Streptomyces coelicolor SCO4428 putative secreted protein

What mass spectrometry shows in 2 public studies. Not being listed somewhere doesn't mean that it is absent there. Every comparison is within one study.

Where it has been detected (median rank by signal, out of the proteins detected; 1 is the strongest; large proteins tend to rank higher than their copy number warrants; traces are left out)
- cultured cells	rank 1100 of 2100 (1 study)

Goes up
- mycelium of Streptomyces coelicolor M145 from batch fermentations | 41 h vs 29 h after inoculation (after vs before phosphate depletion) | quantified only in M145 41 h (n=3)
- mycelium of Streptomyces coelicolor M1152 from batch fermentations | 65 h vs 33 h after inoculation (after vs before phosphate depletion) | quantified only in M1152 65 h (n=3)